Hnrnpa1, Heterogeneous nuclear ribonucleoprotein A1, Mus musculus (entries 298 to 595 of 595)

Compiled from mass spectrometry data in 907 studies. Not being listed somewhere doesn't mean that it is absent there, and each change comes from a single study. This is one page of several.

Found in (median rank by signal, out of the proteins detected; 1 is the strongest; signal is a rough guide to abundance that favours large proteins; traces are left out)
  intestinal crypts | #710 of 3800 (2 studies, 260 to 1200)
  sublingual gland | #720 of 3900 (1 study)
  cornea (Mus musculus with Homo sapiens) | #330 of 830 (1 study)
  aorta | #610 of 2800 (6 studies, 340 to 980)
  dentate gyrus | #740 of 3800 (2 studies, 360 to 1100)
  late 1-cell embryo | #880 of 5200 (2 studies, 660 to 1100)
  bone marrow-derived dendritic cells (Mus musculus with Murine coronavirus) | #620 of 2600 (1 study)
  1-cell embryo | #550 of 2000 (2 studies, 540 to 570)
  right ventricle | #860 of 4800 (4 studies, 820 to 2200)
  prefrontal cortex | #980 of 5600 (4 studies, 580 to 1300)
  periodontal ligament | #290 of 500 (1 study)
  prostate | #740 of 3100 (2 studies, 720 to 770)
  corpus callosum | #960 of 5100 (2 studies, 910 to 1000)
  ventral tegmental area | #770 of 3200 (1 study)
  thalamus | #980 of 5200 (2 studies, 900 to 1100)
  small mesenteric artery | #450 of 1100 (1 study)
  Purkinje cells | #710 of 2600 (1 study)
  nucleus accumbens | #570 of 1700 (4 studies, 500 to 850)
  triceps brachii muscle | #630 of 2000 (1 study)
  kidney tubules | #1100 of 6100 (2 studies, 1000 to 1200)
  seminal vesicle | #350 of 560 (1 study)
  embryonic heart ventricle | #330 of 500 (1 study)
  N9 microglia | #1200 of 6300 (1 study)
  heart left ventricle | #790 of 2900 (7 studies, 240 to 820)
  spinal cord | #850 of 3300 (5 studies, 150 to 1000)
  extensor digitorum longus muscle | #880 of 3400 (2 studies, 820 to 940)
  kidney cortex | #630 of 1700 (2 studies, 360 to 900)
  ascites | #580 of 1500 (2 studies, 540 to 620)
  metaphase II oocytes | #620 of 1600 (1 study)
  heart | #910 of 3400 (31 studies, middle half 670 to 1100)
  brown adipose tissue | #970 of 3800 (10 studies, middle half 750 to 1100)
  trachea | #570 of 1300 (1 study)
  3T3-L1 adipocytes | #870 of 3000 (1 study)
  tibialis anterior muscle | #700 of 1900 (4 studies, 450 to 1200)
  flexor digitorum brevis muscle | #660 of 1700 (1 study)
  embryo | #1200 of 5400 (2 studies, 76 to 2300)
  subcutaneous white adipose tissue | #1200 of 5900 (2 studies, 320 to 2200)
  middle cerebral artery | #540 of 1100 (1 study)
  liver | #1100 of 4500 (89 studies, middle half 760 to 1400)
  tendon | #890 of 3000 (2 studies, 850 to 930)
  aortic arch | #720 of 1900 (2 studies, 670 to 780)
  muscle-tendon junction | #960 of 3400 (1 study)
  synovial fluid | #730 of 2000 (1 study)
  left ventricle | #1100 of 4700 (6 studies, 670 to 2400)
  skeletal muscle | #1000 of 3600 (13 studies, middle half 940 to 1400)
  bronchoalveolar lavage fluid | #770 of 1900 (2 studies, 640 to 890)
  primary hepatocytes | #1200 of 4900 (2 studies, 1100 to 1400)
  ventral mesencephalon | #680 of 1500 (1 study)
  medial forebrain bundle | #690 of 1500 (1 study)
  hepatocytes | #1300 of 5300 (4 studies, 570 to 2400)
  submandibular gland | #1100 of 3900 (1 study)
  rectus femoris muscle | #950 of 2700 (1 study)
  caudate putamen | #720 of 1500 (1 study)
  gastric epithelial cells | #1300 of 4400 (1 study)
  muscle | #1200 of 3500 (2 studies, 1000 to 1400)
  cerebrospinal fluid | #1000 of 2500 (2 studies, 680 to 1300)
  heart infarct border zone | #1100 of 2900 (1 study)
  reticulocytes | #1000 of 2500 (1 study)
  quadriceps muscle | #1200 of 3100 (3 studies, 920 to 1300)
  cardiomyocytes | #920 of 1800 (3 studies, 810 to 970)
  saliva | #1100 of 2700 (1 study)
  gastrocnemius muscle | #1300 of 3400 (5 studies, 1200 to 1400)
  sperm | #1600 of 4200 (3 studies, 1400 to 2200)
  type II pneumocytes | #970 of 1600 (1 study)
  lacrimal gland | #1000 of 1500 (1 study)

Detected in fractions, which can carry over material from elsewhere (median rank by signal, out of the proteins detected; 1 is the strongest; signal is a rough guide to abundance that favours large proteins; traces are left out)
  iKras PDAC cells, RNA-bound proteins (OOPS interface) | #9 of 2200 (1 study)
  C2C12 cells, nucleus | #17 of 5800 (1 study)
  pluripotent stem cells, chromatin | #17 of 5600 (1 study)
  embryonic stem cells, nucleus | #16 of 4200 (3 studies, 14 to 17)
  embryonic stem cells, nuclear extract | #15 of 3200 (2 studies, 9 to 21)
  iKras PDAC cells, OOPS organic phase | #14 of 2600 (1 study)
  early differentiated embryonic stem cells, chromatin | #20 of 4200 (1 study)
  embryonic stem cells, chromatin | #24 of 3200 (5 studies, 11 to 37)
  brain, nucleus | #17 of 1600 (2 studies, 10 to 24)
  embryonic fibroblasts, chromatin gradient fraction 2 | #19 of 1900 (1 study)
  mesothelial cells, membranes | #35 of 6000 (1 study)
  Neuro-2a cells, insoluble fraction | #15 of 800 (1 study)
  epiblast stem cells, chromatin | #34 of 4000 (1 study)
  brain, pericentric heterochromatin | #33 of 2800 (1 study)
  liver, nucleus | #34 of 2800 (1 study)
  hepatic stellate cells, membranes | #42 of 3900 (1 study)
  leptotene/zygotene spermatocytes, chromatin | #29 of 1700 (1 study)
  embryonic fibroblasts, chromatin gradient fraction 3 | #26 of 990 (1 study)
  bone marrow, membranes | #77 of 8500 (1 study)
  J774 macrophages, light membranes | #48 of 3100 (1 study)
  small intestinal epithelial cells, membranes | #76 of 6400 (1 study)
  embryonic fibroblasts, chromatin gradient fraction 4 | #45 of 1900 (1 study)
  cortical cultures, culture medium (Mus musculus with Human alphaherpesvirus 1) | #53 of 2600 (1 study)
  retina outer nuclear layer, outer nuclear layer | #59 of 3200 (1 study)
  MC38 cells, culture medium | #51 of 1800 (1 study)
  MIN6 cells, culture medium | #42 of 1100 (1 study)
  GT1-7 cells, mitochondria | #78 of 3400 (1 study)
  cortical cultures, culture medium | #67 of 2500 (1 study)
  retina, membranes | #96 of 4200 (1 study)
  cytotoxic T cells, culture medium | #48 of 1000 (1 study)
  kidney, nuclear extract | #140 of 7200 (1 study)
  dental epithelium, nucleus | #76 of 2000 (1 study)
  cortical neuron soma, soma | #130 of 5800 (1 study)
  brain microvessels, microvascular fragments | #170 of 9100 (1 study)
  forebrain excitatory neurons, nucleus | #82 of 2100 (1 study)
  embryonic stem cells, cytosol | #100 of 3300 (1 study)
  embryonic fibroblasts, culture medium | #90 of 2300 (2 studies, 78 to 100)
  gonadal white adipocytes, culture medium | #160 of 6900 (1 study)
  stem cells, chromatin | #130 of 4300 (1 study)
  hepatocytes, culture medium | #85 of 1400 (1 study)
  lung, nuclear extract | #200 of 7400 (1 study)
  bone marrow, cytoplasm | #220 of 7300 (1 study)
  pancreatic cancer cells, culture medium | #140 of 2800 (1 study)
  induced regulatory T cells, cell surface | #130 of 2400 (1 study)
  cancer-associated fibroblasts, culture medium | #160 of 3400 (1 study)
  brain endothelial cells, culture medium | #120 of 2000 (1 study)
  frontal cortex, synaptosomes | #160 of 3000 (1 study)
  liver, pericentric heterochromatin | #130 of 2100 (1 study)
  liver, nuclear extract | #270 of 6500 (1 study)
  8661 pancreatic cancer cells, culture medium | #190 of 2600 (1 study)
  bone marrow neutrophils, neutrophil extracellular traps (Mus musculus with SFTS virus) | #240 of 4200 (1 study)
  C2C12 cells, cytoplasm | #320 of 6900 (1 study)
  primary neurons, culture medium | #88 of 470 (1 study)
  bone marrow-derived macrophages, phagosomes | #190 of 2100 (1 study)
  RAW264.7 cells, phagosomes | #220 of 2800 (1 study)
  small intestinal epithelial cells, cytosol | #310 of 4900 (1 study)
  retina photoreceptor segments, photoreceptor segments | #260 of 3000 (1 study)
  GT1-7 cells, light organelle pellet | #280 of 3500 (1 study)
  tail tendon, soluble fraction | #240 of 2600 (1 study)
  astrocytes, culture medium | #290 of 3400 (1 study)
  RAW264.7 cells, culture medium | #130 of 680 (1 study)
  Neuro-2a cells, soluble fraction | #180 of 1300 (1 study)
  brain, ribosomes | #99 of 340 (1 study)
  bone marrow neutrophils, neutrophil extracellular traps | #380 of 4600 (1 study)
  bone marrow-derived macrophages, culture medium | #200 of 1200 (1 study)
  bone marrow c-Kit+ cells, culture medium | #190 of 1000 (1 study)
  9091 pancreatic cancer cells, culture medium | #310 of 2700 (1 study)
  fibroblasts, culture medium | #270 of 1900 (2 studies, 240 to 300)
  lung, soluble fraction | #270 of 1900 (1 study)
  brain, synaptoneurosomes | #410 of 4300 (1 study)
  B16-F10 cells, protein aggregates | #240 of 1400 (1 study)
  hepatic stellate cells, cytosol | #360 of 3100 (1 study)
  embryonic stem cells, acid-extracted histones | #240 of 1200 (1 study)
  brain, RNA-bound proteins (XRNAX) | #190 of 670 (1 study)
  cortical neurons, axons | #250 of 1100 (1 study)
  bone marrow-derived dendritic cells, phagosomes | #360 of 2300 (1 study)
  Tm1 cells, culture medium | #230 of 940 (1 study)
  MH-S cells, extracellular vesicles | #490 of 4300 (1 study)
  mesothelial cells, cytosol | #510 of 4200 (1 study)
  heart, membranes | #550 of 4900 (1 study)
  Melan-a cells, culture medium | #240 of 850 (1 study)
  cerebral cortex, synaptoneurosomes | #800 of 8600 (1 study)
  heart left ventricle, soluble fraction | #540 of 3800 (1 study)
  RAW264.7 cells, extracellular vesicles | #270 of 930 (1 study)
  E0771 LM2 cells, plasma membrane | #550 of 3300 (1 study)
  brain endothelial cells, extracellular vesicles | #670 of 4900 (1 study)
  cortical neurons, membranes | #420 of 1900 (1 study)
  cytotoxic T cells, extracellular vesicles | #380 of 1500 (1 study)
  SCLC cells, extracellular vesicles | #480 of 2300 (1 study)
  embryonic stem cells, mitotic chromosomes | #560 of 3100 (1 study)
  lung, insoluble fraction | #460 of 2000 (1 study)
  Engelbreth-Holm-Swarm sarcoma, extracellular matrix | #420 of 1600 (1 study)
  B16-F10 cells, extracellular vesicles | #390 of 1300 (1 study)
  skeletal muscle, insoluble fraction | #460 of 1800 (1 study)
  cerebellum, synaptic membranes | #630 of 3000 (1 study)
  spinal cord, insoluble fraction | #720 of 3800 (1 study)
  embryonic fibroblasts, membranes | #750 of 3700 (1 study)
  liver, extracellular matrix | #660 of 2800 (1 study)
  cerebral cortex, cytosol | #1200 of 8200 (1 study)
  primary hepatocytes, insoluble fraction | #630 of 2200 (1 study)
  kidney, extracted fraction | #650 of 2300 (1 study)
  hippocampus, cytosol | #1300 of 7800 (1 study)
  T-cell blasts, exosomes | #840 of 3100 (1 study)
  prefrontal cortex, synaptic membranes | #870 of 3100 (1 study)
  hippocampus, P2 membrane fraction | #860 of 2900 (1 study)
  T-cell blasts, T-cell immunological synaptosomes | #930 of 3300 (1 study)
  inferior colliculus, synaptosome-enriched P2 fraction | #1100 of 4700 (1 study)
  gastrocnemius muscle, soluble fraction | #1200 of 4300 (1 study)
  brown adipose tissue, mitochondria | #1200 of 4300 (1 study)
  cerebral cortex, synaptosomes | #1800 of 8100 (1 study)
  liver, cytoplasm | #1800 of 6600 (1 study)
  hippocampus, synaptosomes | #2000 of 8100 (1 study)
  striatum, synaptosomes | #2300 of 7800 (1 study)

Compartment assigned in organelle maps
  nucleus, non-chromatin | E14TG2a cells
  nucleus | liver

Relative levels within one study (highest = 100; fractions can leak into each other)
  blastocyst 100, morula 43, 8-cell embryo 19, 4-cell embryo 15, down to metaphase II oocytes 9
  spleen 100, lung 69, cerebellum 60, telencephalon 60, down to skeletal muscle 39
  brain 100, kidney 63, liver 45
  thymus 100, spleen 92, lung 14
  blastocyst 100, morula 48, 8-cell embryo 37, 4-cell embryo 20, down to late 1-cell embryo 16
  brain nucleus 100, brain pericentric heterochromatin 60, liver nucleus 42, liver pericentric heterochromatin 11
  microglia 100, BV-2 cells 28, cultured microglia 25
  bone marrow 100, spleen 91, large intestine 72, lung 68, down to skeletal muscle 39
  dorsal root ganglion 100, dorsal spinal cord 74, paw skin 70, sciatic nerve 30
  fractions of neural stem cells: nucleus 100, whole 27, cytosol 22
  fractions of 4T1 cells: large extracellular vesicles 100, blebbisomes 71, small extracellular vesicles 62, 2800 g pellet 56, down to motile vesicles 14

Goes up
  mouse oocytes and preimplantation embryos | 8-cell embryo vs 4-cell embryo | 1.8× (n=3)
  primary B cells from mouse lymph nodes | activated vs naive | 2.6× (n=3)
  CD19+ B cells sorted from lymph nodes of adult C57BL/6 mice | LPS and IL-4 (24 h) vs naive | 1.6× (n=3)
  B cells purified from lymph nodes of adult C57BL/6 mice | anti-IgM (40 h) vs naive | 1.8× (n=3)
  B cells purified from lymph nodes of adult C57BL/6 mice | anti-IgM + anti-CD40 (40 h) vs naive | 2× (n=3)
  B cells purified from lymph nodes of adult C57BL/6 mice | anti-IgM + anti-CD40 + IL-4 (40 h) vs naive | 1.9× (n=3)
  B cells purified from lymph nodes of adult C57BL/6 mice | anti-IgM + IL-4 (40 h) vs naive | 1.7× (n=3)
  blastocysts from C57BL/6J female x PWK/PhJ male mice, cultured in vitro from 8-cell embryos vs full-grown oocytes of C57BL/6J female mice | blastocyst vs full-grown oocyte | 6.7× (n=2)
  CD8+ T cells from wild-type mice | CD3/CD28 stimulation for 48 h vs not stimulated, Foxk1 knockout | 1.6× (n=4)
  cerebellum of adult mice | insulin glargine vs vehicle, in Atm knockout | 2× (n=3)
  cochleae of male BALB/c mice vs cochleae of adult male BALB/c mice | neonatal vs normal-hearing adult | 1.7× (n=3)
  mouse embryonic fibroblasts and early iPSC colonies during reprogramming with Yamanaka factors | CYLD-deficient vs wild-type, day 4 of reprogramming | 1.6× (n=3)
  ribosome-associated proteins enriched by RAPIDASH from mouse E14 embryonic stem cells vs ribosome-containing sucrose cushion pellet from mouse E14 embryonic stem cells | RAPIDASH eluate vs sucrose cushion pellet | 1.3× (n=3)
  mouse embryonic stem cell-derived gastruloids | 96 h vs 0 h | 1.8× (n=3)
  mouse embryonic stem cell-derived gastruloids | 120 h vs 0 h | 1.7× (n=3)
  kidney of adult mice | unilateral ureteral obstruction vs sham operation | 3.8× (n=5)
  liver of C57BL/6N-background mice | Apc/Smad4 intestinal cancer cachexia vs wild-type littermates, females | 1.4× (n=2)
  liver of C57BL/6N-background mice | Apc/Smad4 intestinal cancer cachexia vs wild-type littermates, males | 1.4× (n=2)
  liver of BALB/c nude mice | SEKI melanoma xenograft cachexia vs tumour-free controls, females | 1.4× (n=2)
  liver of BALB/c nude mice | SEKI melanoma xenograft cachexia vs tumour-free controls, males | 1.3× (n=2)
  liver of male C57BL/6 mice | CCl4 vs olive oil control | 1.4× (n=3)
  liver of LAP-tTA/tetO-MYC mice | MYC-driven hepatocellular carcinoma (MYC on) vs normal liver (MYC off) | 40× (n=9)
  liver of Ldlr-deficient mice | high-fat diet vs regular chow diet, 6 months | 2.1× (n=6)
  cytoplasmic fraction of livers from 3-month-old C57BL/6 mice | hepatocyte-specific Atg7 knockout vs control | 2.7×
  mouse embryonic fibroblast (MEF) cells | osmotic stress (sucrose 450 mosm/L, 24 h) vs control medium, both mock transfected | 1.6× (n=5)
  mouse embryonic fibroblast (MEF) cells | osmotic stress (sucrose 450 mosm/L, 24 h) vs control medium, both Bpgm knockdown | 1.6× (n=5)
  SILAC heavy-labelled mouse MIN6 insulinoma cells | lean-mouse adipocyte EVs (ultracentrifugation) vs vehicle | 1.6× (n=4)
  oocyte-like cells (mini-oocytes) induced in culture from mouse embryonic stem cells vs fully grown oocytes collected from ovaries of mice | 4F mini-oocytes (day 21) vs in vivo fully grown oocytes | 2.1× (n=3)
  oocyte-like cells (mini-oocytes) induced in culture from mouse embryonic stem cells vs fully grown oocytes collected from ovaries of mice | 8F mini-oocytes (day 21) vs in vivo fully grown oocytes | 1.8× (n=3)
  mouse oocytes and pre-implantation embryos, zona pellucida removed | morula vs 8-cell embryo | 2.1× (n=2)
  naive CD4+ T cells purified from spleens of mice | 24 h activation with anti-CD3/CD28 vs resting, young mice | 1.9× (n=3)
  sorted blood reticulocytes of mice | Ube2h conditional knockout (Vav1-Cre) vs wild type | 1.6× (n=3)
  sorted blood reticulocytes of mice | Maea conditional knockout (Vav1-Cre) vs wild type | 1.6× (n=2)
  right ventricle of mice | Pkp2 conditional knockout vs control | 1.7× (n=5)
  sorted male germ cells from mouse testis | round spermatids vs late diplotene spermatocytes | 1.9× (n=3)
  sciatic nerve of 4-week-old male mice | spared nerve injury vs sham surgery, 14 days after | 1.6× (n=6)
  flow-sorted splenic CD4+ T cells from Plasmodium chabaudi-infected mice at day 6 of infection | activated (CD11a-positive) vs control (CD11a-negative) CD4+ T cells, in P2rx7 knockout mice | 1.8× (n=3)
  testis of six-week-old male C57 mice | NHWD870 (4 mg/kg, 3 weeks) vs untreated | 1.4× (n=3)

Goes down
  blood plasma of C57BL/6 (Black) mice | 12 days after Trypanosoma brucei brucei infection vs before infection, in control Black mice | 1.9× (n=3)
  membrane fraction of bone marrow cells from INR leukemic mice co-cultured with bone marrow endothelial cells | Compound 27 Elovl1 inhibitor (7 days) vs vehicle | 1.5× (n=3)
  brain of C57BL/6J mice | 4 weeks vs 1 week of age | 2.6× (n=9)
  conditioned serum-free medium of differentiated C2C12 myotubes | AICAR (0.5 mM, 6 h) vs untreated | 1.8× (n=5)
  EpCAM+ colonic epithelial cells sorted from distal colon of C57BL/6 mice | CRM12 C. rodentium-attached cells (6 dpi) vs uninfected | 1.5× (n=3)
  EpCAM+ colonic epithelial cells sorted from distal colon of C57BL/6 mice | C. rodentium-attached vs non-attached cells, CRM12 infection at 6 dpi | 1.5× (n=3)
  ultrapure mitochondria isolated from hearts of 17-week-old mice | Ssbp1 knockout vs control | 2.1× (n=5)
  mini-gut organoids grown from mouse Lgr5+ intestinal stem cells in Matrigel | differentiated enterocyte-like state (Wnt inhibition with IWP-2) vs crypt-like state (Wnt stimulation with CHIR99021) | 1.6× (n=3)
  mini-gut organoids grown in Matrigel from mouse Lgr5+ intestinal stem cells | differentiated (Wnt inhibition, IWP-2) vs crypt-like (Wnt stimulation, CHIR99021) | 1.6× (n=3)
  kidney of C57BL/6J mice | 4 weeks vs 1 week of age | 3.2× (n=10)
  whole lenses of postnatal day 30 C57BL/6J mice vs whole lenses of postnatal day 1 C57BL/6J mice | postnatal day 30 vs postnatal day 1, wild type | 1.4× (n=3)
  liver of C57BL/6J mice | 4 weeks vs 1 week of age | 1.6× (n=10)
  oocytes isolated from mouse ovaries | postnatal day 15 vs day 10 | 1.8× (n=6)
  back skin of mice | old vs young | 1.4× (n=4)

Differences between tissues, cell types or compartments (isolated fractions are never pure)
  extracellular vesicles from mouse 4T1 breast cancer cells | MoVes vs small EVs | 3.9× lower (n=3)
  extracellular vesicles from mouse 4T1 breast cancer cells | MoVes vs large EVs | 8.2× lower (n=3)
  Mus musculus | brain capillary fraction vs whole brain lysate | 1.7× lower (n=4)
  Mus musculus | cerebellum vs frontal cortex | 1.9× higher (n=8)
  Mus musculus | GFP-positive interneurons vs GFP-negative cells, both sham | 1.5× higher (n=6)
  fractions of E14 mouse embryonic stem cells | nuclear extract vs cytosolic fraction | 4.6× higher (n=2)
  Mus musculus | heart vs skeletal muscle | 1.5× higher (n=4)
  Mus musculus | kidney vs brain | 1.6× lower (n=2)
  Mus musculus nuclear extract | kidney vs liver, ZT4 | 1.7× higher (n=3)
  Mus musculus | abscess vs cortex, 4 days post infection | 2.9× higher (n=3)
  Mus musculus | liver vs brain | 2.2× lower (n=2)
  Mus musculus | liver vs brain | 1.4× lower (n=2)
  Mus musculus | lung vs kidney | quantified only in lung (n=3)
  Mus musculus membranes | lung vs liver | 10× higher (n=3)
  mouse neural stem cells | nucleus vs whole cell input | 3.7× higher (n=4)
  mouse neural stem cells | nucleus vs cytosol | 4.6× higher (n=4)
  Mus musculus | sorted mast cells vs total peritoneal exudate cells | 1.6× lower (n=6)
  Mus musculus | outer nuclear layer vs photoreceptor segments, in control mice | 4.5× higher (n=6)
  Mus musculus T-cell blasts | TIS vs parental cell lysate | 16× lower (n=3)
  Mus musculus T-cell blasts | exosomes vs parental cell lysate | 3.6× lower (n=3)
  Mus musculus T-cell blasts | TIS vs parental cell lysate | 4.9× lower (n=3)
  Mus musculus T-cell blasts | exosomes vs parental cell lysate | 2.9× lower (n=3)

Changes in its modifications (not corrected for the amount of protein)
  S142 phosphorylation (P49312): quiescent primary lung fibroblasts from mice, grown to confluence in culture | 450 mOsm/l medium vs 350 mOsm/l control, both at 37 °C | 2× lower (n=2)
  S142 phosphorylation (P49312): quiescent primary lung fibroblasts from mice, grown to confluence in culture | 32 °C vs 37 °C, both in 350 mOsm/l medium | 4.4× lower (n=2)
  S199 phosphorylation (P49312): mouse 3T3-L1 adipocytes differentiated in culture | insulin (100 nM, 10 min) vs no insulin, in control cells | 8.3× higher (n=6)
  S199 phosphorylation (P49312): mouse 3T3-L1 adipocytes differentiated in culture | insulin (100 nM, 10 min) vs no insulin, in dexamethasone-treated cells | 3.9× higher (n=4)
  S199 phosphorylation (P49312): mouse 3T3-L1 adipocytes differentiated in culture | insulin (100 nM, 10 min) vs no insulin, in TNF-treated cells | 5.3× higher (n=4)
  S199 phosphorylation (P49312): mouse 3T3-L1 adipocytes differentiated in culture | insulin (100 nM, 10 min) vs no insulin, in MPQ-treated cells | 8.1× higher (n=4); this study has 4 more such comparisons
  S199 phosphorylation (P49312): ULK1/ULK2 double knockout mouse embryonic fibroblasts | HBSS starvation (1 h) vs fed DMEM, in ULK1-re-expressing cells | 3.4× lower (n=5)
  S199 phosphorylation (P49312): hippocampus of adult male C57BL/6N mice | pilocarpine-induced status epilepticus vs mock treatment, both 24 h after, diazepam given to both | 1.7× higher (n=4)
  S2 phosphorylation (P49312): mouse Ba/F3 pro-B cells expressing JAK2 | EPO vs untreated, wild-type JAK2 | 1.7× lower (n=4)
  S2 phosphorylation (P49312): mouse Ba/F3 pro-B cells expressing JAK2 | ruxolitinib and EPO vs EPO alone, wild-type JAK2 | 2.4× higher (n=4)
  S2 phosphorylation (P49312): mouse embryonic stem cells grown in SILAC medium | etoposide (0.5 µM, 4 h) vs untreated | 1.9× higher (n=2)
  S22 phosphorylation (P49312): quiescent primary lung fibroblasts from mice, grown to confluence in culture | 450 mOsm/l medium vs 350 mOsm/l control, both at 37 °C | 1.8× lower (n=2)
  S22 phosphorylation (P49312): quiescent primary lung fibroblasts from mice, grown to confluence in culture | 32 °C vs 37 °C, both in 350 mOsm/l medium | 2.5× lower (n=2)
  S285 phosphorylation (P49312): hippocampus of adult male C57BL/6N mice | pilocarpine-induced status epilepticus vs mock treatment, both 4 h after, diazepam given to both | 1.8× higher (n=4)
  S286 phosphorylation (P49312): mouse Ba/F3 pro-B cells expressing JAK2 | EPO vs untreated, wild-type JAK2 | 1.8× higher (n=4)
  S286 phosphorylation (P49312): mouse Ba/F3 pro-B cells expressing JAK2 | ruxolitinib and EPO vs EPO alone, wild-type JAK2 | 3.2× lower (n=4)
  S286 phosphorylation (P49312): cortex of 4-6 week-old mice | TrkC D240A;D242A knock-in vs wild type | 1.3× lower (n=4)
  S309 phosphorylation (P49312): mouse embryonic stem cells (E14TG2a) differentiated towards epiblast-like cells | 30 min of epiblast-like cell induction vs untreated | quantified only in 30 min (n=4)
  S312 phosphorylation (P49312): mouse NMuMG mammary epithelial cells stably expressing the indicated construct | Fgfr2 lacking exon 18 overexpression vs GFP | 2× higher (n=4)
  S316 phosphorylation (P49312): quiescent primary lung fibroblasts from mice, grown to confluence in culture | 32 °C vs 37 °C, both in 350 mOsm/l medium | 3.3× lower (n=2)
  S4 phosphorylation (P49312): mouse 3T3-L1 adipocytes differentiated in culture | TNF vs untreated, both unstimulated | 1.6× higher (n=4)
  S4 phosphorylation (P49312): mouse Ba/F3 pro-B cells expressing JAK2 | JAK2 V617F vs wild-type JAK2, both untreated | 6.5× higher (n=4)
  S6 phosphorylation (UID34287): mouse IB10 embryonic stem cells | 1 Gy X-rays vs unirradiated, 4 h after irradiation | 1.8× higher (n=6)
  S6 phosphorylation (P49312): hippocampus of adult male C57BL/6N mice | pilocarpine-induced status epilepticus vs mock treatment, both 24 h after, diazepam given to both | 1.3× higher (n=4)
  S91 phosphorylation (P49312): ULK1/ULK2 double knockout mouse embryonic fibroblasts | HBSS starvation (1 h) vs fed DMEM, in ULK1-re-expressing cells | 1.8× lower (n=5)
  S95 phosphorylation (P49312): mouse 3T3-L1 adipocytes differentiated in culture | dexamethasone vs untreated, both insulin-stimulated | 1.5× higher (n=4)
  S95 phosphorylation (P49312): mouse 3T3-L1 adipocytes differentiated in culture | TNF vs untreated, both insulin-stimulated | 1.6× higher (n=4)
  S95 phosphorylation (P49312): mouse 3T3-L1 adipocytes differentiated in culture | dexamethasone vs untreated, both unstimulated | 1.9× higher (n=4)
  S95 phosphorylation (P49312): mouse 3T3-L1 adipocytes differentiated in culture | TNF vs untreated, both unstimulated | 2.5× higher (n=4)
  S95 phosphorylation (P49312): mouse Ba/F3 pro-B cells expressing JAK2 | EPO vs untreated, wild-type JAK2 | 20× higher (n=4)
  S95 phosphorylation (P49312): mouse Ba/F3 pro-B cells expressing JAK2 | ruxolitinib and EPO vs EPO alone, wild-type JAK2 | 3.4× lower (n=4)
  S95 phosphorylation (P49312): mouse Ba/F3 cells expressing FLT3-ITD with the insertion in the juxtamembrane domain | quizartinib (24 h) vs untreated | 4.1× higher (n=4)
  S95 phosphorylation (P49312): mouse Ba/F3 cells expressing FLT3-ITD with the insertion in the tyrosine kinase domain | quizartinib (24 h) vs untreated | 3.4× higher (n=4)